Mus musculus Oocyte-expressed protein homolog (Ooep)

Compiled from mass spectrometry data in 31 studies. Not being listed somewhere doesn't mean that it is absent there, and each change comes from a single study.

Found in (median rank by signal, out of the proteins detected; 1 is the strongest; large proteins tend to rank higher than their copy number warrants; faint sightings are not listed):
* late 1-cell embryo; rank 3 of 5200 (2 studies)
* late 2-cell embryo; rank 3 of 5200 (2 studies)
* germinal vesicle oocytes; rank 10 of 3800 (2 studies, 3 to 16)
* morula; rank 8 of 2400 (4 studies, 3 to 26)
* MII oocytes; rank 10 of 3800 (4 studies, 3 to 39)
* mini-oocytes; rank 27 of 6000 (1 study)
* metaphase II oocytes; rank 16 of 1600 (1 study)
* oocytes and preimplantation embryos; rank 21 of 2600 (1 study)
* 8-cell embryo; rank 21 of 1900 (4 studies, 3 to 35)
* 4-cell embryo; rank 20 of 1700 (4 studies, 3 to 33)
* full-grown oocytes; rank 28 of 3200 (2 studies, 22 to 34)
* 1-cell embryo; rank 26 of 2000 (2 studies, 16 to 36)
* blastocyst; rank 39 of 4200 (5 studies, 11 to 1600)
* 2-cell embryo; rank 26 of 1800 (2 studies, 13 to 39)
* oocytes; rank 34 of 2000 (7 studies, 7 to 1100)
* ovary; rank 1500 of 6900 (2 studies, 220 to 2800)
* pluripotent stem cells; rank 2800 of 7000 (1 study)
* embryonic stem cells; rank 3100 of 6000 (8 studies, middle half 2900 to 3300)

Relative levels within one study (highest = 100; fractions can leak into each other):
* 4-cell embryo 100, germinal vesicle oocytes 97, 2-cell embryo 93, 8-cell embryo 91, down to blastocyst 22
* 4-cell embryo 100, 8-cell embryo 99, morula 97, late 2-cell embryo 95, down to blastocyst 27

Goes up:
* CPT1 inhibitor vs none, both under mTOR inhibitor for 2 days [single pre-implantation mouse embryos]: 3.1-fold (n=5)
* 24 h of epiblast-like cell induction vs untreated [mouse embryonic stem cells (E14TG2a) differentiated towards epiblast-like cells]: 2.6-fold (n=4)
* postnatal day 5 vs day 2 [oocytes isolated from mouse ovaries]: 29-fold (n=6)
* postnatal day 10 vs day 5 [oocytes isolated from mouse ovaries]: 2.2-fold (n=6)
* postnatal day 15 vs day 10 [oocytes isolated from mouse ovaries]: 1.9-fold (n=6)

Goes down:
* blastocyst vs full-grown oocyte [blastocysts from C57BL/6J female x PWK/PhJ male mice, cultured in vitro from 8-cell embryos vs full-grown oocytes of C57BL/6J female mice]: 28-fold (n=2)
* 72 h of epiblast-like cell induction vs untreated [mouse embryonic stem cells (E14TG2a) differentiated towards epiblast-like cells]: quantified only in 0 min (n=4)
* XO vs XX wild type [female 1.8 XX mouse embryonic stem cells]: 2.4-fold (n=6)
* 48 h vs 0 h [mouse embryonic stem cell-derived gastruloids]: quantified only in 0 h (n=3)
* 72 h vs 0 h [mouse embryonic stem cell-derived gastruloids]: quantified only in 0 h (n=3)
* 96 h vs 0 h [mouse embryonic stem cell-derived gastruloids]: quantified only in 0 h (n=3)
* 120 h vs 0 h [mouse embryonic stem cell-derived gastruloids]: quantified only in 0 h (n=3)
* 4F mini-oocytes (day 21) vs in vivo fully grown oocytes [oocyte-like cells (mini-oocytes) induced in culture from mouse embryonic stem cells vs fully grown oocytes collected from ovaries of mice]: 3.1-fold (n=3)
* 8F mini-oocytes (day 21) vs in vivo fully grown oocytes [oocyte-like cells (mini-oocytes) induced in culture from mouse embryonic stem cells vs fully grown oocytes collected from ovaries of mice]: 2.3-fold (n=3)
* Tle6 homozygous knockout vs Tle6 heterozygous [germinal vesicle oocytes of Tle6 mutant mice]: 8.2-fold (n=3)